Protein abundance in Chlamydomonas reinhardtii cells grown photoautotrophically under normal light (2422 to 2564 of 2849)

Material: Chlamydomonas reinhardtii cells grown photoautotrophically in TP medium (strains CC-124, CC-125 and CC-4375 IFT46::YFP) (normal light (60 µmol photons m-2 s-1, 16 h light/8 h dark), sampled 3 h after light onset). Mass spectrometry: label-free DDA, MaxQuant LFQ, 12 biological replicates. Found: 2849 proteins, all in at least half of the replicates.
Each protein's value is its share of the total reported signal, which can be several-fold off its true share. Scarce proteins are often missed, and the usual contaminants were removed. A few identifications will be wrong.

gene	description	amount (ppm)	seen in
STD1	Dual-Specificity Tyrosine-Regulated Protein Kinase involved in starch degradation___(1 of 2) PTHR24058:SF23 - SERINE/THREONINE KINASE-RELATED	17	11/12
CHLRE_13g571450v5	(1 of 2) K17278 - membrane-associated progesterone receptor component (PGRMC1_2)	17	7/12
CHLRE_16g658526v5	(1 of 1) PTHR24220//PTHR24220:SF441 - FAMILY NOT NAMED // PROTEIN TRIGALACTOSYLDIACYLGLYCEROL 3, CHLOROPLASTIC	17	8/12
CFAP45	Cilia- and flagella-associated protein 45	17	8/12
CHLRE_02g114850v5	(1 of 1) PTHR22904//PTHR22904:SF169 - TPR REPEAT CONTAINING PROTEIN // RNA POLYMERASE II-ASSOCIATED PROTEIN 3	17	10/12
CHLRE_03g199300v5	Activator of Hsp90 ATPase AHSA1-like N-terminal domain-containing protein	17	12/12
PUF4	Puf protein___(1 of 1) K14790 - nucleolar protein 9 (NOP9)	17	8/12
MSD3	Mn superoxide dismutase___(1 of 1) PTHR11404:SF22 - 37S RIBOSOMAL PROTEIN S26, MITOCHONDRIAL	17	10/12
CHLRE_10g425700v5	(1 of 1) K14301 - nuclear pore complex protein Nup107 (NUP107, NUP84)	17	12/12
HPAT3	Hydroxyproline O-arabinosyl transferase 3	17	8/12
HYDA2	Iron hydrogenase___(1 of 2) 1.12.7.2 - Ferredoxin hydrogenase / Uptake hydrogenase	17	12/12
CMK1	4-diphosphocytidyl-2-C-methyl-D-erythritol kinase, chloroplast precursor___(1 of 1) 2.7.1.148 - 4-(cytidine 5-diphospho)-2-C-methyl-D-erythritol kinase / CMK	17	6/12
FAP7	Flagellar Associated Protein 7	17	12/12
RSP23	Radial Spoke Protein 23___(1 of 1) PF00334//PF00612//PF05186 - Nucleoside diphosphate kinase (NDK) // IQ calmodulin-binding motif (IQ) // Dpy-30 motif (Dpy-30)	17	7/12
CHLRE_09g393350v5	(1 of 4) PF04232 - Stage V sporulation protein S (SpoVS) (SpoVS)	17	10/12
CHLRE_16g695450v5	RRM domain-containing protein	17	10/12
FAP189	Coiled-Coil Flagellar Associated Protein 189___(1 of 1) PTHR32083:SF31 - COILED-COIL DOMAIN-CONTAINING PROTEIN 147	17	10/12
GGK1	Glutamate 5-kinase___(1 of 3) 2.7.2.11 - Glutamate 5-kinase / Gamma-glutamyl kinase	17	11/12
CHLRE_01g051100v5	(1 of 1) K06063 - SNW domain-containing protein 1 (SNW1, SKIIP, SKIP)	17	11/12
CHLRE_07g326100v5	//unknown protein//	16	12/12
CHLRE_08g384864v5	(1 of 1) PF00018 - SH3 domain (SH3_1)	16	12/12
CHLRE_03g191900v5	(1 of 1) K11840 - ubiquitin carboxyl-terminal hydrolase 9/24	16	10/12
CHLRE_03g151000v5	Uncharacterized protein	16	8/12
EFH1	EF-hand Calcium binding protein___(1 of 3) PF13202//PF13499 - EF hand (EF-hand_5) // EF-hand domain pair (EF-hand_7)	16	7/12
CHLRE_16g677950v5	Enoyl reductase (ER) domain-containing protein	16	11/12
Cre13.g592500.t1.1	(1 of 1) K00953 - FAD synthetase (FLAD1)	16	12/12
VPS45	SM/Sec1-family protein___(1 of 1) K12479 - vacuolar protein sorting-associated protein 45 (VPS45)	16	9/12
CHLRE_09g386113v5	(1 of 2) K01408 - insulysin (IDE, ide)	16	11/12
NTR2	NADPH dependent thioredoxin reductase___(1 of 2) PTHR22912//PTHR22912:SF183 - DISULFIDE OXIDOREDUCTASE // SUBFAMILY NOT NAMED	16	10/12
PHC43	Pherophorin-chlamydomonas homolog 43___(1 of 70) PF12499 - Pherophorin (DUF3707)	16	10/12
PHC23	Pherophorin-chlamydomonas homolog 23___(1 of 70) PF12499 - Pherophorin (DUF3707)	16	7/12
TSP4	C-terminal peptidase 4___(1 of 7) 3.4.21.102 - C-terminal processing peptidase / Tsp protease	16	9/12
CGL146	Conserved in the Green Lineage	16	11/12
SDC1	Serine decarboxylase___(1 of 1) 4.1.1.22 - Histidine decarboxylase / L-histidine carboxy-lyase	16	9/12
CHLRE_11g467712v5	(1 of 19) PF00686 - Starch binding domain (CBM_20)	16	12/12
CHLRE_07g357900v5	(1 of 1) K08054 - calnexin (CANX)	16	10/12
CHLRE_01g057061v5	(1 of 1) PF08167 - rRNA processing/ribosome biogenesis (RIX1)	16	12/12
CHLRE_06g310950v5	FAD-dependent oxidoreductase___(1 of 1) 1.5.8.3 - Sarcosine dehydrogenase	16	7/12
VPS4	AAA-ATPase of VPS4/SKD1 family___(1 of 1) K12196 - vacuolar protein-sorting-associated protein 4 (VPS4)	16	11/12
CHLRE_14g613950v5	ABC transporter___(1 of 2) 3.6.3.32 - Quaternary-amine-transporting ATPase	16	10/12
CHLRE_10g450850v5	(1 of 1) PF00168//PF16016 - C2 domain (C2) // Domain of unknown function (DUF4782) (DUF4782)	16	11/12
PDO2	Protein disulfide oxidoreductase___(1 of 3) PTHR13887 - GLUTATHIONE S-TRANSFERASE KAPPA	16	6/12
CHLRE_13g581900v5	//unknown protein//	16	12/12
CGL11	Conserved in the Green Lineage	16	7/12
CHLRE_01g034950v5	(1 of 1) K06184 - ATP-binding cassette, subfamily F, member 1 (ABCF1)	16	9/12
CHLRE_07g313500v5	//unknown protein//	16	11/12
MME2	NADP malic enzyme___(1 of 5) 1.1.1.40	16	8/12
CHLRE_09g402256v5	(1 of 3) 3.4.11.1 - Leucyl aminopeptidase / Peptidase S	16	11/12
CHLRE_03g194800v5	(1 of 1) K14399 - polyribonucleotide 5-hydroxyl-kinase (CLP1, HERB)	16	12/12
Cre03.g200431.t1.1	//unknown protein//	16	10/12
CHLRE_10g465850v5	(1 of 1) K12572 - PAB-dependent poly(A)-specific ribonuclease subunit 3 (PAN3)	16	11/12
SEC24B	COP-II coat subunit___(1 of 1) PTHR13803//PTHR13803:SF4 - SEC24-RELATED PROTEIN // SEC24	16	10/12
CHLRE_04g225400v5	//unknown protein//	16	6/12
DRC11		15	10/12
CHLRE_09g408464v5	(1 of 1) PTHR12117 - HISTONE ACETYLTRANSFERASE COMPLEX	15	10/12
CHLRE_02g098800v5	(1 of 1) K09586 - endoplasmic reticulum protein 29 (ERP29)	15	7/12
CHLRE_06g305000v5	Conserved WD40-repeat Protein___(1 of 1) PTHR22850//PTHR22850:SF87 - WD40 REPEAT FAMILY // SUBFAMILY NOT NAMED	15	10/12
CHLRE_06g268450v5	(1 of 1) PTHR22850:SF85 - WD-40 REPEAT-CONTAINING PROTEIN MSI4-RELATED	15	12/12
CHLRE_08g372250v5	(1 of 1) PTHR19211:SF48 - ABC TRANSPORTER F FAMILY MEMBER 2-RELATED	15	12/12
CHLRE_09g397400v5	Short-chain dehydrogenase/reductase___(1 of 2) K19329 - WW domain-containing oxidoreductase (WWOX)	15	11/12
CHLRE_02g142650v5	//unknown protein//	15	10/12
CHLRE_08g383650v5	(1 of 1) K14304 - nuclear pore complex protein Nup85 (NUP85)	15	12/12
CHLRE_08g381800v5	(1 of 2) 5.3.3.2 - Isopentenyl-diphosphate Delta-isomerase / Methylbutenylpyrophosphate isomerase	15	8/12
CHLRE_17g722250v5	Uncharacterized protein	15	8/12
VPS52	Subunit of GARP complex___(1 of 1) PTHR14190:SF7 - VACUOLAR PROTEIN SORTING-ASSOCIATED PROTEIN 52 HOMOLOG	15	9/12
CHLRE_03g176500v5	//unknown protein//	15	9/12
CHLRE_14g615800v5	(1 of 4) PTHR31563:SF1 - ION CHANNEL POLLUX-RELATED	15	12/12
ISU1	Iron-sulfur cluster assembly scaffold protein___(1 of 1) PTHR10093 - IRON-SULFUR CLUSTER ASSEMBLY ENZYME NIFU HOMOLOG	15	6/12
CHLRE_07g321200v5	SET domain-containing protein	15	9/12
SEC63	ER-targeted preprotein translocase subunit___(1 of 1) K09540 - translocation protein SEC63 (SEC63, DNAJC23)	15	8/12
CHLRE_06g277050v5	(1 of 1) K14856 - protein SDA1 (SDA1, SDAD1)	15	11/12
CHLRE_08g365450v5	//unknown protein//	15	9/12
VTI1	Endosomal Qb-SNARE, Vti1-family (Qb.III.b)___(1 of 1) K08493 - vesicle transport through interaction with t-SNAREs 1 (VTI1)	15	9/12
GNOM	SEC7/BIG-type ARF-GEF___(1 of 1) K18443 - golgi-specific brefeldin A-resistance guanine nucleotide exchange factor 1 (GBF1)	15	12/12
DHC7	Axonemal Dynein Heavy Chain 7___(1 of 2) PTHR10676:SF136 - DYNEIN HEAVY CHAIN 6, AXONEMAL	15	10/12
CHLRE_07g343850v5	Armadillo repeat-containing protein 6	15	7/12
FRK1	Putative fructokinase___(1 of 1) 2.7.1.45 - 2-dehydro-3-deoxygluconokinase / KDG kinase	15	9/12
CHLRE_07g353230v5	ADP-ribosylhydrolase ARH3	15	12/12
CHLRE_13g575300v5	(1 of 1) K08876 - SCY1-like protein 1 (SCYL1)	15	10/12
CHLRE_07g334250v5	(1 of 6) PTHR12197//PTHR12197:SF138 - SET AND MYND DOMAIN CONTAINING // SET AND MYND DOMAIN-CONTAINING PROTEIN DDB_G0292140	15	7/12
CHLRE_16g680600v5	//unknown protein//	15	7/12
CHLRE_06g304100v5	(1 of 1) K17261 - adenylyl cyclase-associated protein (CAP1_2, SRV2)	15	10/12
COG5	Component of oligomeric golgi complex___(1 of 1) PTHR13228 - CONSERVED OLIGOMERIC GOLGI COMPLEX COMPONENT 5	15	10/12
CHLRE_13g579850v5	(1 of 1) PTHR10984:SF25 - ENDOPLASMIC RETICULUM-GOLGI INTERMEDIATE COMPARTMENT PROTEIN 3	15	7/12
ATG8	Autophagy-related protein___(1 of 1) K08341 - GABA(A) receptor-associated protein (GABARAP, ATG8, LC3)	15	6/12
CHLRE_03g197350v5	(1 of 1) K12860 - pre-mRNA-splicing factor CDC5/CEF1 (CDC5L, CDC5, CEF1)	15	11/12
CPLD3	Conserved in the Plant Lineage and Diatoms___(1 of 1) K05275 - pyridoxine 4-dehydrogenase (E1.1.1.65)	15	8/12
CHLRE_03g205800v5	(1 of 1) KOG0294 - WD40 repeat-containing protein	15	8/12
PIK1	Phosphatidylinositol 4-kinase___(1 of 1) PTHR10048//PTHR10048:SF15 - PHOSPHATIDYLINOSITOL KINASE // PHOSPHATIDYLINOSITOL 4-KINASE ALPHA-LIKE PROTEIN P2-RELATED	15	12/12
CHLRE_06g291850v5	(1 of 2) PF13516 - Leucine Rich repeat (LRR_6)	15	10/12
RSP11	Radial Spoke Protein 11___(1 of 2) PF02197 - Regulatory subunit of type II PKA R-subunit (RIIa)	15	11/12
VPS46	Subunit of the ESCRT-III complex___(1 of 1) K12197 - charged multivesicular body protein 1 (CHMP1, VPS46, DID2)	15	8/12
CHLRE_02g108250v5	Selenoprotein O	15	9/12
CHLRE_12g537671v5	(1 of 1) PTHR10799//PTHR10799:SF677 - SWI/SNF-RELATED MATRIX-ASSOCIATED ACTIN-DEPENDENT REGULATOR OF CHROMATIN SUBFAMILY-RELATED // SUBFAMILY NOT NAMED	15	11/12
CHLRE_01g031050v5	(1 of 1) K15172 - transcription elongation factor SPT5 (SUPT5H, SPT5)	15	11/12
HEL45	DEAD/DEAH box helicase-related protein___(1 of 1) PTHR24031//PTHR24031:SF50 - RNA HELICASE // DEAD/DEAH BOX RNA HELICASE FAMILY PROTEIN	14	8/12
CHLRE_16g692400v5	(1 of 1) K11339 - mortality factor 4-like protein 1 (MORF4L1, MRG15, EAF3)	14	11/12
CHLRE_09g397900v5	(1 of 1) PTHR21347//PTHR21347:SF0 - CLEFT LIP AND PALATE ASSOCIATED TRANSMEMBRANE PROTEIN-RELATED // CLEFT LIP AND PALATE TRANSMEMBRANE PROTEIN 1	14	8/12
AGO2	Argonaute-like protein___(1 of 3) PTHR22891 - EUKARYOTIC TRANSLATION INITIATION FACTOR 2C	14	8/12
CHLRE_19g750147v5	//unknown protein//	14	10/12
CHLRE_12g545300v5	(1 of 5) PF01417 - ENTH domain (ENTH)	14	7/12
PGM4	phosphoglycerate mutase___(1 of 1) 3.1.3.63 - 2-carboxy-D-arabinitol-1-phosphatase	14	10/12
SEC12	regulator of COP-II vesicle coat___(1 of 1) PTHR23284 - PROLACTIN REGULATORY ELEMENT BINDING PROTEIN	14	6/12
RCA2	Similar to RuBisCO activase___(1 of 2) KOG0651 - 26S proteasome regulatory complex, ATPase RPT4	14	12/12
CST2	Chlamydomonas-specific membrane transporter of unknown function	14	6/12
CHLRE_06g258950v5	(1 of 546) 2.7.11.1 - Non-specific serine/threonine protein kinase / Threonine-specific protein kinase	14	11/12
DOI1	outer arm dynein interacting protein___(1 of 12) KOG0266 - WD40 repeat-containing protein	14	11/12
CHLRE_16g649650v5	Universal stress protein___(1 of 2) PTHR31964:SF26 - SUGAR UTILIZATION REGULATORY PROTEIN IMP2	14	6/12
CHLRE_06g302850v5	//unknown protein//	14	12/12
TOP1	DNA topoisomerase I___(1 of 1) K03163 - DNA topoisomerase I	14	7/12
SLT3	Sodium/sulfate co-transporter___(1 of 4) PTHR10283//PTHR10283:SF79 - SOLUTE CARRIER FAMILY 13 MEMBER // SUBFAMILY NOT NAMED	14	8/12
CHLRE_07g336750v5	//unknown protein//	14	11/12
CHLRE_01g035000v5	(1 of 1) K14791 - periodic tryptophan protein 1 (PWP1)	14	11/12
CSL	Chlamydomonas SHOC2/SUR8-like LRR___(1 of 1) PTHR23155//PTHR23155:SF444 - LEUCINE-RICH REPEAT-CONTAINING PROTEIN // SUBFAMILY NOT NAMED	14	8/12
CHLRE_06g302600v5	(1 of 3) PF00790 - VHS domain (VHS)	14	7/12
CHLRE_10g425675v5	Nuclear pore complex protein	14	11/12
AXT2	Arabinose chain extension enzyme for HRGP 2___(1 of 3) PTHR10994//PTHR10994:SF69 - RETICULON // PROLINE-RICH PROTEIN 18	14	8/12
CHLRE_06g274500v5	(1 of 1) K14396 - polyadenylate-binding protein 2 (PABPN1, PABP2)	14	9/12
CHLRE_12g507700v5	(1 of 1) K12879 - THO complex subunit 2 (THOC2)	14	9/12
SULTR3	Sulfate transporter___(1 of 1) PTHR11814//PTHR11814:SF111 - SULFATE TRANSPORTER // SUBFAMILY NOT NAMED	14	9/12
HEL3	DEAH box ATP-dependent RNA helicase___(1 of 1) K14805 - ATP-dependent RNA helicase DDX24/MAK5	14	9/12
PDAT1	Lecithin:cholesterol acyltransferase___(1 of 1) 2.3.1.158 - Phospholipid:diacylglycerol acyltransferase / PDAT	14	10/12
CHLRE_07g331250v5	(1 of 1) PTHR12145:SF11 - SPERMATOGENESIS-ASSOCIATED PROTEIN 20	14	11/12
FAP59	Flagellar Associated Protein 59___(1 of 1) PTHR18962//PTHR18962:SF0 - FAMILY NOT NAMED // COILED-COIL DOMAIN-CONTAINING PROTEIN 39	14	12/12
SPP1B	Signal peptide peptidase___(1 of 1) PF00574//PF01343	14	9/12
CGL139	Conserved in the Green Lineage	14	6/12
CHLRE_03g200543v5	Mitochondrial carrier protein	14	9/12
CHLRE_16g693203v5	(1 of 1) KOG0061//KOG0065 - Transporter, ABC superfamily (Breast cancer resistance protein) // Pleiotropic drug resistance proteins (PDR1-15), ABC superfamily	14	10/12
CHLRE_09g408600v5	(1 of 1) 1.13.11.29 - Stizolobate synthase	13	9/12
FAP71	Flagellar Associated Protein 71	13	10/12
DRC9	Nexin-dynein regulatory complex 9___(1 of 1) PTHR14871//PTHR14871:SF1 - FAMILY NOT NAMED // IQ DOMAIN-CONTAINING PROTEIN G	13	9/12
DDI1	DNA-damage inducible protein 1 homolog___(1 of 1) K11885 - DNA damage-inducible protein 1 (DDI1)	13	12/12
UBC21	E2 Ubiquitin conjugating enzyme___(1 of 1) PF00179//PF10408 - Ubiquitin-conjugating enzyme (UQ_con) // Ubiquitin elongating factor core (Ufd2P_core)	13	11/12
SNR7	Regulatory R-SNARE protein, Tomsyn/Sro family (R.Reg)___(1 of 1) PTHR10241 - LETHAL 2 GIANT LARVAE PROTEIN	13	11/12
CHLRE_12g497900v5	//unknown protein//	13	8/12
MRL1	rbcL mRNA stabilization factor___(1 of 2) PF01535//PF13812 - PPR repeat (PPR) // Pentatricopeptide repeat domain (PPR_3)	13	12/12
CHLRE_06g265100v5	(1 of 2) PTHR19211//PTHR19211:SF45 - ATP-BINDING TRANSPORT PROTEIN-RELATED // ATP-BINDING CASSETTE SUB-FAMILY F MEMBER 3	13	10/12
MMP19	Matrix metalloproteinase___(1 of 37) 3.4.24.38 - Gametolysin / Lysin	13	6/12
FAP56	Flagellar Associated Protein 56	13	8/12
CHLRE_07g314550v5	tRNA (guanine-N7)-methyltransferase___(1 of 1) PTHR23417:SF16 - TRNA (GUANINE-N(7)-)-METHYLTRANSFERASE	13	9/12
CHLRE_10g422150v5	(1 of 1) 3.4.16.2 - Lysosomal Pro-Xaa carboxypeptidase / Prolyl carboxypeptidase	13	7/12
CHLRE_16g668150v5	//unknown protein//	13	10/12
CHLRE_12g496200v5	Exportin-t___(1 of 1) K14288 - exportin-T (XPOT)	13	12/12